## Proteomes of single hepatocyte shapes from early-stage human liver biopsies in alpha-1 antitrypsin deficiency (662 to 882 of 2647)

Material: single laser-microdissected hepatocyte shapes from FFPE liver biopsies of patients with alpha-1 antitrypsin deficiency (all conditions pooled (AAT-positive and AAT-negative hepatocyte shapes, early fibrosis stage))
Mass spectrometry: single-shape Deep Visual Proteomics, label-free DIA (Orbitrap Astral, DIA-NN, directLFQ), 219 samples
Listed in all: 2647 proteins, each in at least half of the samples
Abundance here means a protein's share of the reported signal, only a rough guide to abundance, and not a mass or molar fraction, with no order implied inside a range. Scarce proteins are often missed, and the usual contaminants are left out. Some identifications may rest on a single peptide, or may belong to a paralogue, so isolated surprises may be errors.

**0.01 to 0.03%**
ACAT2, Acetyl-CoA acetyltransferase, cytosolic
ACSS3, Acyl-CoA synthetase short-chain family member 3, mitochondrial
ADK, Adenosine kinase
ANP32A, Acidic leucine-rich nuclear phosphoprotein 32 family member A
ANXA7, Annexin A7
APEX1, DNA repair nuclease/redox regulator APEX1
ARF3/ARF1, ADP-ribosylation factor 3
ARPC2, Actin-related protein 2/3 complex subunit 2
ARPC3, Actin-related protein 2/3 complex subunit 3
BLMH, Bleomycin hydrolase
CAPZA1, F-actin-capping protein subunit alpha-1
CBR4, 3-oxoacyl-[acyl-carrier-protein] reductase
CCT7, T-complex protein 1 subunit eta
COASY, Bifunctional coenzyme A synthase
COL14A1, Collagen alpha-1(XIV) chain
COPG1, Coatomer subunit gamma-1
CPT1A, Carnitine O-palmitoyltransferase 1, liver isoform
CYB5B, Cytochrome b5 type B
CYP3A4, Cytochrome P450 3A4
CYP8B1, 7-alpha-hydroxycholest-4-en-3-one 12-alpha-hydroxylase
DARS1, Aspartate--tRNA ligase, cytoplasmic
DBT, Lipoamide acyltransferase component of branched-chain alpha-keto acid dehydrogenase complex, mitochondrial
EIF4H, Eukaryotic translation initiation factor 4H
EPB41, Protein 4.1
EPRS1, Bifunctional glutamate/proline--tRNA ligase
ERAP1, Endoplasmic reticulum aminopeptidase 1
ERLIN2, Erlin-2
ERO1A, ERO1-like protein alpha
FERMT2, Fermitin family homolog 2
GALM, Galactose mutarotase
GCHFR, GTP cyclohydrolase 1 feedback regulatory protein
GCLC, Glutamate--cysteine ligase catalytic subunit
GDA, Guanine deaminase
GFPT1, Glutamine--fructose-6-phosphate aminotransferase [isomerizing] 1
GGCT, Gamma-glutamylcyclotransferase
GGT5, Glutathione hydrolase 5 proenzyme
GLOD4, Glyoxalase domain-containing protein 4
GLYATL1, Glycine N-acyltransferase-like protein 1
GLYCTK, Glycerate kinase
GNAS, Guanine nucleotide-binding protein G(s) subunit alpha isoforms XLas
GSR, Glutathione reductase, mitochondrial
H1-5, Histone H1.5
HBD, Hemoglobin subunit delta
HDGF, Hepatoma-derived growth factor
HEXB, Beta-hexosaminidase subunit beta
HSPA1A/HSPA1B, Heat shock 70 kDa protein 1A
ISOC2, Isochorismatase domain-containing protein 2
LRRC47, Leucine-rich repeat-containing protein 47
LTA4H, Leukotriene A-4 hydrolase
MACROH2A1, Core histone macro-H2A.1
ME1, NADP-dependent malic enzyme
MMAB, Corrinoid adenosyltransferase MMAB
MTARC2, Mitochondrial amidoxime reducing component 2
NACA, Nascent polypeptide-associated complex subunit alpha, muscle-specific form
NAMPT, Nicotinamide phosphoribosyltransferase
NAPA, Alpha-soluble NSF attachment protein
NDUFA13, NADH dehydrogenase [ubiquinone] 1 alpha subcomplex subunit 13
NDUFA9, NADH dehydrogenase [ubiquinone] 1 alpha subcomplex subunit 9, mitochondrial
NME1, Nucleoside diphosphate kinase A
NNMT, Nicotinamide N-methyltransferase
NONO, Non-POU domain-containing octamer-binding protein
NPEPPS, Puromycin-sensitive aminopeptidase
NSFL1C, NSFL1 cofactor p47
NUDT5, ADP-sugar pyrophosphatase
OPLAH, 5-oxoprolinase
ORM1, Alpha-1-acid glycoprotein 1
PA2G4, Proliferation-associated protein 2G4
PCBD1, Pterin-4-alpha-carbinolamine dehydratase
PDCD6IP, Programmed cell death 6-interacting protein
PGLS, 6-phosphogluconolactonase
PHYH, Phytanoyl-CoA dioxygenase, peroxisomal
PLS3, Plastin-3
PNP, Purine nucleoside phosphorylase
PNPO, Pyridoxine-5'-phosphate oxidase
PRKAA1, 5'-AMP-activated protein kinase catalytic subunit alpha-1
PSMA6, Proteasome subunit alpha type-6
PSMB3, Proteasome subunit beta type-3
PSMB5, Proteasome subunit beta type-5
PSMC5, 26S proteasome regulatory subunit 8
PSMD3, 26S proteasome non-ATPase regulatory subunit 3
PYGB, Glycogen phosphorylase, brain form
QARS1, Glutamine--tRNA ligase
QPRT, Nicotinate-nucleotide pyrophosphorylase [carboxylating]
RAB10, Ras-related protein Rab-10
RAB11B, Ras-related protein Rab-11B
RAB14, Ras-related protein Rab-14
RAB5C, Ras-related protein Rab-5C
RBM14, RNA-binding protein 14
RCN1, Reticulocalbin-1
RGN, Regucalcin
RPL23, Large ribosomal subunit protein uL14
RPL31, Large ribosomal subunit protein eL31
RPS24, Small ribosomal subunit protein eS24
RPS27L, Ribosomal protein eS27-like
RPS28, Small ribosomal subunit protein eS28
RPS5, Small ribosomal subunit protein uS7
SCARB2, Lysosome membrane protein 2
SCLY, Selenocysteine lyase
SEC61B, Protein transport protein Sec61 subunit beta
SERPINA3, Alpha-1-antichymotrypsin
SERPINB1, Leukocyte elastase inhibitor
SLIRP, SRA stem-loop-interacting RNA-binding protein, mitochondrial
SNRPD3, Small nuclear ribonucleoprotein Sm D3
SRSF3, Serine/arginine-rich splicing factor 3
SSR1, Translocon-associated protein subunit alpha
STARD10, START domain-containing protein 10
STIP1, Stress-induced-phosphoprotein 1
SUMF2, Inactive C-alpha-formylglycine-generating enzyme 2
TBCA, Tubulin-specific chaperone A
TIMM8A, Mitochondrial import inner membrane translocase subunit Tim8 A
TNXB, Tenascin-X
TPM4, Tropomyosin alpha-4 chain
TTC38, Tetratricopeptide repeat protein 38
UGT1A1, UDP-glucuronosyltransferase 1A1
VAPB, Vesicle-associated membrane protein-associated protein B/C
VARS1, Valine--tRNA ligase
VTN, Vitronectin

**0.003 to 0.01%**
A1CF, APOBEC1 complementation factor
ABCB11, Bile salt export pump
ACOX3, Peroxisomal acyl-coenzyme A oxidase 3
AGT, Angiotensinogen
AK1, Adenylate kinase isoenzyme 1
AP2A1, AP-2 complex subunit alpha-1
ARCN1, Coatomer subunit delta
ARF6, ADP-ribosylation factor 6
ATP1B1, Sodium/potassium-transporting ATPase subunit beta-1
ATP5MG, ATP synthase F(0) complex subunit g, mitochondrial
BCAP31, B-cell receptor-associated protein 31
C11orf54, Ester hydrolase C11orf54
CDC42, Cell division control protein 42 homolog
CHID1, Chitinase domain-containing protein 1
CMAS, N-acylneuraminate cytidylyltransferase
CNOT3, CCR4-NOT transcription complex subunit 3
COL3A1, Collagen alpha-1(III) chain
COQ9, Ubiquinone biosynthesis protein COQ9, mitochondrial
CSRP1, Cysteine and glycine-rich protein 1
CSTB, Cystatin-B
CTNNB1, Catenin beta-1
CTSB, Cathepsin B
CYC1, Cytochrome c1, heme protein, mitochondrial
DAO, D-amino-acid oxidase
DHCR7, 7-dehydrocholesterol reductase
DHRS4, Dehydrogenase/reductase SDR family member 4
DUSP3, Dual specificity protein phosphatase 3
EBP, 3-beta-hydroxysteroid-Delta(8),Delta(7)-isomerase
EIF2S1, Eukaryotic translation initiation factor 2 subunit 1
EIF3L, Eukaryotic translation initiation factor 3 subunit L
EMILIN1, EMILIN-1
EZR, Ezrin
FBL, rRNA 2'-O-methyltransferase fibrillarin
FDXR, NADPH:adrenodoxin oxidoreductase, mitochondrial
FUOM, Fucose mutarotase
GCN1, Stalled ribosome sensor GCN1
GGCX, Vitamin K-dependent gamma-carboxylase
GLO1, Lactoylglutathione lyase
GLRX, Glutaredoxin-1
GSS, Glutathione synthetase
H2BC12/H2BC4/H2BC14/…, Histone H2B type 1-K
HLA-A, HLA class I histocompatibility antigen, A alpha chain
HMGCS1, Hydroxymethylglutaryl-CoA synthase, cytoplasmic
HNRNPAB, Heterogeneous nuclear ribonucleoprotein A/B
HNRNPL, Heterogeneous nuclear ribonucleoprotein L
HOGA1, 4-hydroxy-2-oxoglutarate aldolase, mitochondrial
HPGD, 15-hydroxyprostaglandin dehydrogenase [NAD(+)]
HSD17B12, Very-long-chain 3-oxoacyl-CoA reductase
KMO, Kynurenine 3-monooxygenase
KTN1, Kinectin
LYPLA1, Acyl-protein thioesterase 1
LYZ, Lysozyme C
MAGT1, Dolichyl-diphosphooligosaccharide--protein glycosyltransferase subunit MAGT1
MAP4, Microtubule-associated protein 4
MIA2, Melanoma inhibitory activity protein 2
MLYCD, Malonyl-CoA decarboxylase, mitochondrial
MT-ATP6, ATP synthase F(0) complex subunit a
MYO9B, Unconventional myosin-IXb
NIPSNAP3A, Protein NipSnap homolog 3A
OCIAD1, OCIA domain-containing protein 1
PAPSS2, Bifunctional 3'-phosphoadenosine 5'-phosphosulfate synthase 2
PCYOX1, Prenylcysteine oxidase 1
PDIA5, Protein disulfide-isomerase A5
PDLIM1, PDZ and LIM domain protein 1
POLDIP2, Polymerase delta-interacting protein 2
PPL, Periplakin
PPP2R1A, Serine/threonine-protein phosphatase 2A 65 kDa regulatory subunit A alpha isoform
PRDX2, Peroxiredoxin-2
PRKAG1, 5'-AMP-activated protein kinase subunit gamma-1
PRKAR2A, cAMP-dependent protein kinase type II-alpha regulatory subunit
PSMA4, Proteasome subunit alpha type-4
PSMC3, 26S proteasome regulatory subunit 6A
PSMD1, 26S proteasome non-ATPase regulatory subunit 1
RBP4, Retinol-binding protein 4
RPL24, Large ribosomal subunit protein eL24
RPL26, Large ribosomal subunit protein uL24
RPS27, Small ribosomal subunit protein eS27
SEC61A1, Protein transport protein Sec61 subunit alpha isoform 1
SERBP1, SERPINE1 mRNA-binding protein 1
SERPINB6, Serpin B6
SLC22A1, Solute carrier family 22 member 1
SLK, STE20-like serine/threonine-protein kinase
SNRNP200, U5 small nuclear ribonucleoprotein 200 kDa helicase
SNRPA1, U2 small nuclear ribonucleoprotein A'
SPTBN2, Spectrin beta chain, non-erythrocytic 2
SRPRA, Signal recognition particle receptor subunit alpha
SRSF7, Serine/arginine-rich splicing factor 7
SSB, Lupus La protein
STBD1, Starch-binding domain-containing protein 1
STOML2, Stomatin-like protein 2, mitochondrial
TARS1, Threonine--tRNA ligase 1, cytoplasmic
TGFBI, Transforming growth factor-beta-induced protein ig-h3
TMED5, Transmembrane emp24 domain-containing protein 5
TMEM109, Voltage-gated monoatomic cation channel TMEM109
TOMM70, Mitochondrial import receptor subunit TOM70
TPMT, Thiopurine S-methyltransferase
TXNDC17, Thioredoxin domain-containing protein 17
TXNRD2, Thioredoxin reductase 2, mitochondrial
TYMP, Thymidine phosphorylase
UBE2V2, Ubiquitin-conjugating enzyme E2 variant 2
UQCRC1, Cytochrome b-c1 complex subunit 1, mitochondrial
USP5, Ubiquitin carboxyl-terminal hydrolase 5
VWA8, von Willebrand factor A domain-containing protein 8
YWHAQ, 14-3-3 protein theta